Title: GOLGB1 – Golgin B1 in Felis catus [A0A2I2UA99]

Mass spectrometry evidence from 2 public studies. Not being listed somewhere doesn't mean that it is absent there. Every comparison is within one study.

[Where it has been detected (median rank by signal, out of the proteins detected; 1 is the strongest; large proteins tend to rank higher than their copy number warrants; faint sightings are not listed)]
- connective tissue	#750 of 1800 (1 study)
- skeletal muscle	#910 of 2100 (1 study)
- oocytes	#1700 of 3200 (1 study)